Title: Danio rerio gpd1 – Glycerol-3-phosphate dehydrogenase

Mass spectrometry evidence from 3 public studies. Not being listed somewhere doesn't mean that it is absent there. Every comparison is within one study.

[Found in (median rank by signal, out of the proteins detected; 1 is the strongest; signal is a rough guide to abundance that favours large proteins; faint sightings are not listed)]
liver: #780 of 5200 (1 study)
embryo: #1800 of 7700 (1 study)
larva: #2100 of 6000 (1 study)